**fadD-II, Long-chain-fatty-acid--CoA ligase in Pseudomonas putida**

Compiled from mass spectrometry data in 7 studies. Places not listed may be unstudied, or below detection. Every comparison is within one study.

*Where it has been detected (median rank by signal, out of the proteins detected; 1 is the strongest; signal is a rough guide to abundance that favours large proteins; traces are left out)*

  cultured cells; rank 1400 of 2100 (7 studies, 630 to 1500)

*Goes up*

  isoprenol vs no isoprenol — Pseudomonas putida KT2440 strain HGL0496 cultured in M9 glucose medium — 4.7× (n=3)

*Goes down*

  L-malate added to D-alanine vs D-alanine alone — engineered Pseudomonas putida KT2440 strain grown in M9 minimal medium — 1.6× (n=3)